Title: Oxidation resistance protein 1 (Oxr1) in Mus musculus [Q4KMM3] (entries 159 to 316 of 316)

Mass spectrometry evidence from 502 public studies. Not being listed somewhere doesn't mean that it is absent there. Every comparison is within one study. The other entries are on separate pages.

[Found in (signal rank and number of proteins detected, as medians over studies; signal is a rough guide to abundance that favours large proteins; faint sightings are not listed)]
- kidney; rank 3200 of 6000 (5 studies, 2800 to 4000)
- kidney medullary cells; rank 2700 of 4200 (1 study)
- hepatocytes; rank 3200 of 5800 (2 studies, 2700 to 3600)
- heart; rank 2900 of 4800 (10 studies, middle half 1700 to 3100)
- NSC-34 cells; rank 3300 of 6300 (1 study)
- GT1-7 cells; rank 2600 of 3700 (1 study)
- tenocytes; rank 3400 of 6200 (1 study)
- subcutaneous white adipose tissue; rank 3400 of 6100 (3 studies, 1700 to 3400)
- embryonic stem cells; rank 3100 of 5100 (12 studies, middle half 2800 to 3700)
- thymus; rank 3800 of 7800 (3 studies, 2100 to 4500)
- gastric epithelial cells; rank 2900 of 4400 (1 study)
- left ventricle; rank 3100 of 4900 (3 studies, 3100 to 3200)
- LM3 cells; rank 3400 of 5800 (1 study)
- left atrium; rank 3200 of 5300 (2 studies, 3200 to 3300)
- intestinal epithelial cells; rank 3800 of 7300 (1 study)
- colon epithelial cells; rank 3700 of 6800 (3 studies, 2200 to 4600)
- Hoxb8 progenitor cells; rank 3200 of 4800 (1 study)
- right atrium; rank 3500 of 5500 (2 studies, 3300 to 3600)
- cortical neurons (Mus musculus with West Nile virus); rank 3300 of 4800 (1 study)
- spleen B cells; rank 3600 of 5900 (2 studies, 3600 to 3700)
- adipose tissue; rank 3800 of 6500 (1 study)
- calvarial osteoblasts; rank 3300 of 4800 (1 study)
- immortalized bone marrow-derived macrophages; rank 3300 of 4900 (3 studies, 1800 to 3400)
- pluripotent stem cells; rank 4100 of 7000 (1 study)
- LLC cells; rank 3600 of 5500 (1 study)
- pancreatic epithelial cells; rank 3600 of 5400 (1 study)
- J774A.1 cells; rank 3900 of 5900 (1 study)
- colon; rank 4800 of 8800 (3 studies, 3000 to 5100)
- lung fibroblasts; rank 4300 of 7100 (1 study)
- CD8+ T cells; rank 4200 of 6600 (4 studies, 3100 to 4600)
- small cell lung cancer cells; rank 4000 of 5700 (1 study)
- B cells; rank 4300 of 6800 (2 studies, 3600 to 5100)
- hematopoietic progenitor cells; rank 4300 of 6600 (1 study)
- stomach; rank 4700 of 7700 (3 studies, 2200 to 4800)
- ovary; rank 4500 of 6900 (2 studies, 3900 to 5100)
- embryo head; rank 4700 of 7400 (1 study)
- ML-1 cells; rank 4700 of 7000 (1 study)
- MutuDC cells; rank 4500 of 6400 (1 study)
- CD4+ T cells; rank 4700 of 7100 (3 studies, 3900 to 5000)
- somites; rank 5000 of 7800 (1 study)
- anterior presomitic mesoderm; rank 5000 of 7800 (1 study)
- posterior presomitic mesoderm; rank 5000 of 7800 (1 study)
- MIN6 cells; rank 5400 of 8300 (1 study)
- thoracic aorta; rank 5300 of 7900 (1 study)
- mammary xenograft tumor (Homo sapiens with Mus musculus); rank 5400 of 8100 (1 study)

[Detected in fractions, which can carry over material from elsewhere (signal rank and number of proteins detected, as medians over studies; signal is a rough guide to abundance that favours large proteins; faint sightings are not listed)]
- brain, synaptoneurosomes; rank 150 of 4300 (1 study)
- hippocampus, FACS-sorted mossy fiber synaptosomes; rank 120 of 2400 (1 study)
- brain, RNA-bound proteins (XRNAX); rank 100 of 670 (1 study)
- brain and spinal cord, myelin; rank 270 of 4400 (1 study)
- cerebral cortex, synaptoneurosomes; rank 310 of 5500 (2 studies, 260 to 350)
- hippocampus, cytosol; rank 420 of 7800 (1 study)
- striatum synaptosomes, synaptosomes; rank 250 of 2500 (1 study)
- cerebral cortex, synaptosomes; rank 520 of 6400 (2 studies, 340 to 690)
- cerebral cortex, cytosol; rank 590 of 8200 (1 study)
- synaptosomes; rank 320 of 2300 (2 studies, 310 to 340)
- brain, synaptic vesicles; rank 380 of 3100 (1 study)
- striatum, synaptosomes; rank 480 of 4300 (2 studies, 200 to 760)
- brain, mitochondria; rank 420 of 2700 (2 studies, 380 to 460)
- brain, synaptosomes; rank 340 of 1800 (1 study)
- frontal cortex, synaptosomes; rank 440 of 2800 (1 study)
- hippocampus, soluble fraction; rank 330 of 1500 (1 study)
- hippocampus, synaptosomes; rank 660 of 4800 (5 studies, 250 to 720)
- hippocampus, P2 membrane fraction; rank 510 of 2900 (1 study)
- retina, membranes; rank 660 of 4200 (1 study)
- brain, extracellular vesicles; rank 550 of 2100 (1 study)
- striatum, synaptic membranes; rank 610 of 2400 (1 study)
- brain, membranes; rank 830 of 3900 (3 studies, 490 to 1000)
- inferior colliculus, synaptosome-enriched P2 fraction; rank 980 of 4700 (1 study)
- hippocampus, synaptic membranes; rank 860 of 2900 (1 study)
- spinal cord, insoluble fraction; rank 1100 of 3800 (1 study)
- bone marrow, cytoplasm; rank 1800 of 8000 (1 study)
- gonadal white adipocytes, culture medium; rank 1800 of 6900 (1 study)

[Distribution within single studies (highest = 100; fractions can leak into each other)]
- cerebellum 100, telencephalon 94, spleen 40, lung 23, down to heart 9
- brain 100, liver 16, kidney 10
- BV-2 cells 100, cultured microglia 63, microglia 49
- brain 100, liver 18, kidney 12
- brain 100, heart 28, skeletal muscle 28, gonadal adipose tissue 19, down to spleen 7
- dorsal spinal cord 100, sciatic nerve 91, dorsal root ganglion 73, paw skin 37

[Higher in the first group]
- trametinib plus nintedanib (7 days) vs untreated, in secreted proteins in concentrated culture supernatant of mouse 9091 pancreatic cancer cells: 2.1-fold (n=3)
- high-fat diet vs normal chow diet, in aorta arch of adult male Ldlr-/- mice: quantified only in High-fat diet (n=5)
- 4 weeks vs 1 week of age, in brain of C57BL/6J mice: 5.6-fold (n=9)
- Zbed6 knockout vs wild type, in C2C12 mouse myoblast cells: 1.6-fold
- PD184352 (2 uM) vs no inhibitor, both GP33-stimulated for 24 h, in CD8 T cells sorted from lymph nodes of P14 TCR-transgenic mice after in vitro peptide stimulation: 1.7-fold (n=3)
- 4 weeks high-fat diet then 4 weeks chow vs 8 weeks regular chow, in epididymal visceral white adipose tissue of mice: quantified only in HFD then chow (n=5)
- day 4 neutrophils vs day 0 progenitors, control cells, in neutrophils differentiated from mouse Hoxb8 cells for 4 days vs mouse Hoxb8 cell-derived progenitors, before differentiation: 1.6-fold (n=3)
- high-fat diet-induced obesity vs chow-fed control, in inguinal white adipose tissue of adult male C57BL/6J mice: 2.2-fold (n=5)
- sepsis-associated acute kidney injury vs sepsis without kidney injury, both 24 h after LPS, in kidney of adult male C57BL/6 mice: 1.5-fold (n=6)
- hepatocyte-specific Atg7 knockout vs control, in cytoplasmic fraction of livers from 3-month-old C57BL/6 mice: 1.5-fold
- tirapazamine-resistant subline (kept in 5 µM tirapazamine) vs parental line, in mouse MH22a hepatoma cells: 1.8-fold (n=3)
- 4F mini-oocytes (day 21) vs in vivo fully grown oocytes, in oocyte-like cells (mini-oocytes) induced in culture from mouse embryonic stem cells vs fully grown oocytes collected from ovaries of mice: 2.3-fold (n=3)
- 8F mini-oocytes (day 21) vs in vivo fully grown oocytes, in oocyte-like cells (mini-oocytes) induced in culture from mouse embryonic stem cells vs fully grown oocytes collected from ovaries of mice: 1.9-fold (n=3)
- E15.5 vs E14, in neocortex lysate of CD-1 mice: 1.5-fold (n=3)
- Mettl9 knockout vs wild type, in neural stem cells differentiated in culture from mouse E14 embryonic stem cells: quantified only in Mettl9 KO (n=3)
- 14-week-old vs 4-week-old females, in sciatic nerve of C57BL/6J mice: 1.6-fold (n=3)

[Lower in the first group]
- LPS + IL-4 stimulation vs naive, in primary B cells from mouse lymph nodes, activated in culture: 2.1-fold (n=3)
- activated vs naive, in primary B cells from mouse lymph nodes: 4.4-fold (n=3)
- LPS and IL-4 (24 h) vs naive, in CD19+ B cells sorted from lymph nodes of adult C57BL/6 mice: 2.9-fold (n=3)
- anti-CD40 + IL-4 (40 h) vs naive, in B cells purified from lymph nodes of adult C57BL/6 mice: 3.4-fold (n=3)
- anti-IgM (40 h) vs naive, in B cells purified from lymph nodes of adult C57BL/6 mice: 2.5-fold (n=3)
- anti-IgM + anti-CD40 (40 h) vs naive, in B cells purified from lymph nodes of adult C57BL/6 mice: 2.8-fold (n=3)
- anti-IgM + anti-CD40 + IL-4 (40 h) vs naive, in B cells purified from lymph nodes of adult C57BL/6 mice: 2-fold (n=3)
- anti-IgM + IL-4 (40 h) vs naive, in B cells purified from lymph nodes of adult C57BL/6 mice: 2.2-fold (n=3)
- Compound 27 Elovl1 inhibitor (7 days) vs vehicle, in membrane fraction of bone marrow cells from INR leukemic mice co-cultured with bone marrow endothelial cells: 1.7-fold (n=3)
- CD3/CD28 stimulation for 48 h vs not stimulated, Foxk1 knockout, in CD8+ T cells from wild-type mice: 1.9-fold (n=4)
- CYLD-deficient vs wild-type, day 3 of reprogramming, in mouse embryonic fibroblasts and early iPSC colonies during reprogramming with Yamanaka factors: 2.2-fold (n=3)
- CYLD-deficient vs wild-type, day 4 of reprogramming, in mouse embryonic fibroblasts and early iPSC colonies during reprogramming with Yamanaka factors: 2.5-fold (n=3)
- heterozygous Chchd10 mutant knock-in vs wild type, in heart tissue of mice: 1.3-fold (n=4)
- LPS (24 h) vs untreated, in Kdm5b knockout cells, in immortalized adult-derived mouse microglial (IMG) cells: 1.5-fold (n=3)
- transfected Kdo2-lipid A (1 ng/mL, 24 h) vs untreated, in immortalized bone-marrow-derived macrophages from mice: 1.5-fold (n=3)
- Pam3CSK4 priming then transfected Kdo2-lipid A vs untreated, in immortalized bone-marrow-derived macrophages from mice: 1.9-fold (n=3)
- Pam3CSK4 priming then transfected lipid IVa vs untreated, in immortalized bone-marrow-derived macrophages from mice: 1.9-fold (n=3)
- wild-type Citrobacter rodentium infection vs uninfected, in intestinal epithelial cells isolated from the colon of mice: 1.3-fold (n=2)
- Slc33a1 knockout with empty vector vs Slc33a1 cDNA add-back, in Slc33a1 knockout KPK mouse lung cancer cells: 1.3-fold (n=3)
- postnatal day 15 vs day 10, in oocytes isolated from mouse ovaries: 2.4-fold (n=6)
- Mfn2 knockout vs control, at 8 weeks, in YFP-high sorted Purkinje neurons of mice: 1.6-fold (n=3)
- IFN-γ and LPS (24 h) vs untreated, in mouse RAW264.7 macrophage cell line: 9.2-fold (n=3, technical repeats)
- spared nerve injury vs sham surgery, 14 days after, in sciatic nerve of 4-week-old female mice: 2-fold (n=5)
- spared nerve injury vs sham surgery, 14 days after, in sciatic nerve of 4-week-old male mice: 2.3-fold (n=6)
- low-pain neuromas vs uninjured intact nerves, in sciatic nerve tissue of adult mice: 1.3-fold (n=6)
- high-pain neuromas vs uninjured intact nerves, in sciatic nerve tissue of adult mice: 1.3-fold (n=6)
- R6/2 vs non-carrier, both with astrocyte-targeted ZFP, in striatum of mice: 1.6-fold (n=3)
- glutamatergic neuron-specific Fbxo7 knockout vs wild type, in synaptic membrane fraction from striatum of mice: 2.3-fold (n=3)
- Pax6+/- mutant vs Pax6+/+ control, basal tears, in tears of adult female mice: 1.5-fold (n=5)

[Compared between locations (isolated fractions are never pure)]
- isolated brain endothelial cells vs full brain tissue, in Mus musculus: 10-fold lower (n=4)
- GFP-positive interneurons vs GFP-negative cells, both from sham mice, in Mus musculus: 3.2-fold lower (n=6)
- kidney vs brain, in Mus musculus: 9.8-fold lower (n=2)
- kidney vs brain, in Mus musculus: 8.3-fold lower (n=2)
- liver vs brain, in Mus musculus: 6.1-fold lower (n=2)
- liver vs brain, in Mus musculus: 5.5-fold lower (n=2)
- lung vs liver, ZT7, in Mus musculus nuclear extract: 3-fold higher (n=3)
- thymus vs spleen, in Mus musculus: 2-fold higher (n=3)

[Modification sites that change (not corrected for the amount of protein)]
- S104 phosphorylation (Q4KMM3): pilocarpine-induced status epilepticus vs mock treatment, both 4 h after, diazepam given to both, in hippocampus of adult male C57BL/6N mice: 1.6-fold higher (n=4)
- S201 phosphorylation (Q4KMM3): BCNU and auranofin (2 h) vs untreated, both stimulated with insulin, in 3T3-L1 adipocytes differentiated in culture from fibroblasts: 2-fold higher (n=4)
- S201 phosphorylation (Q4KMM3): HBSS starvation (1 h) vs fed DMEM, in ULK1-re-expressing cells, in ULK1/ULK2 double knockout mouse embryonic fibroblasts: 2.3-fold lower (n=5)
- S201 phosphorylation (Q8N573): 4OHT induction of cRAF-ErT2 (2 h) vs non-induced, both with DMSO, in Erk1-knockout, Erk2-null mouse embryonic stem cells expressing analogue-sensitive Erk2 Q103A and inducible cRAF-ErT2: 5.2-fold higher (n=3)
- S201 phosphorylation (Q8N573): 1-NM-PP1 vs DMSO pretreatment, both with 4OHT induction, in Erk1-knockout, Erk2-null mouse embryonic stem cells expressing analogue-sensitive Erk2 Q103A and inducible cRAF-ErT2: 2.6-fold lower (n=3)
- S201 phosphorylation (Q4KMM3): enalapril and metoprolol vs saline, in sham-operated mice, in left ventricle tissue of adult mice: 2.2-fold lower (n=6)
- S202 phosphorylation (Q4KMM3): BCNU and auranofin (2 h) vs untreated, both stimulated with insulin, in 3T3-L1 adipocytes differentiated in culture from fibroblasts: 1.6-fold higher (n=4)
- S202 phosphorylation (Q4KMM3): insulin stimulation vs no insulin, both untreated, in 3T3-L1 adipocytes differentiated in culture from fibroblasts: quantified only in control insulin (n=4)
- S202 phosphorylation (Q4KMM3): insulin (100 nM, 10 min) vs no insulin, in antimycin A-treated cells, in mouse 3T3-L1 adipocytes differentiated in culture: 3.5-fold higher (n=4)
- S202 phosphorylation (Q4KMM3): chronic insulin vs untreated, both insulin-stimulated, in mouse 3T3-L1 adipocytes differentiated in culture: 4.2-fold lower (n=4)
- S202 phosphorylation (Q4KMM3): HBSS starvation (1 h) vs fed DMEM, in ULK1-re-expressing cells, in ULK1/ULK2 double knockout mouse embryonic fibroblasts: 1.8-fold lower (n=5)
- S202 phosphorylation (Q4KMM3): 30 min of epiblast-like cell induction vs untreated, in mouse embryonic stem cells (E14TG2a) differentiated towards epiblast-like cells: quantified only in 30 min (n=4)
- S202 phosphorylation (Q8N573): 4OHT induction of cRAF-ErT2 (2 h) vs non-induced, both with DMSO, in Erk1-knockout, Erk2-null mouse embryonic stem cells expressing analogue-sensitive Erk2 Q103A and inducible cRAF-ErT2: 3.9-fold higher (n=3)
- S202 phosphorylation (Q8N573): 1-NM-PP1 vs DMSO pretreatment, both with 4OHT induction, in Erk1-knockout, Erk2-null mouse embryonic stem cells expressing analogue-sensitive Erk2 Q103A and inducible cRAF-ErT2: 2.2-fold lower (n=3)
- S204 phosphorylation (Q4KMM3): insulin (100 nM, 10 min) vs no insulin, in dexamethasone-treated cells, in mouse 3T3-L1 adipocytes differentiated in culture: 3.6-fold lower (n=4)
- S204 phosphorylation (Q4KMM3): chronic insulin vs untreated, both insulin-stimulated, in mouse 3T3-L1 adipocytes differentiated in culture: 3-fold higher (n=4)
- S204 phosphorylation (Q8N573): 4OHT induction of cRAF-ErT2 (2 h) vs non-induced, both with DMSO, in Erk1-knockout, Erk2-null mouse embryonic stem cells expressing analogue-sensitive Erk2 Q103A and inducible cRAF-ErT2: 4.9-fold higher (n=3)
- S204 phosphorylation (Q8N573): 1-NM-PP1 vs DMSO pretreatment, both with 4OHT induction, in Erk1-knockout, Erk2-null mouse embryonic stem cells expressing analogue-sensitive Erk2 Q103A and inducible cRAF-ErT2: 3-fold lower (n=3)
- S204 phosphorylation (Q4KMM3): day 3 vs day 1 after plating, wild-type Erk1, in mouse NIH3T3 cell clones stably expressing human Erk1: 2.5-fold higher (n=3)
- S334 phosphorylation (Q4KMM3): human ULK1 re-expression vs vector control, both starved in HBSS, in ULK1/ULK2 double knockout mouse embryonic fibroblasts: 7-fold higher (n=5)
- S402 phosphorylation (Q4KMM3): TrkC D240A;D242A knock-in vs wild type, in cortex of 4-6 week-old mice: 1.3-fold lower (n=4)
- S488 phosphorylation (Q4KMM3): long-acting glucagon analogue vs vehicle, chow diet, in liver of mice: 1.9-fold higher (n=4)
- S503 phosphorylation (Q4KMM3): TrkC D240A;D242A knock-in vs wild type, in cortex of 4-6 week-old mice: 1.3-fold higher (n=4)
- S90 phosphorylation (Q4KMM3): 450 mOsm/l medium vs 350 mOsm/l control, both at 37 °C, in quiescent primary lung fibroblasts from mice, grown to confluence in culture: 2.4-fold higher (n=2)
- S90 phosphorylation (Q4KMM3): Fgfr2 lacking exon 18 vs full-length Fgfr2, in mouse NMuMG mammary epithelial cells stably expressing the indicated construct: 1.7-fold lower (n=4)
- T203 phosphorylation (Q8N573): 4OHT induction of cRAF-ErT2 (2 h) vs non-induced, both with DMSO, in Erk1-knockout, Erk2-null mouse embryonic stem cells expressing analogue-sensitive Erk2 Q103A and inducible cRAF-ErT2: 4.4-fold higher (n=3)
- T203 phosphorylation (Q8N573): 1-NM-PP1 vs DMSO pretreatment, both with 4OHT induction, in Erk1-knockout, Erk2-null mouse embryonic stem cells expressing analogue-sensitive Erk2 Q103A and inducible cRAF-ErT2: 3-fold lower (n=3)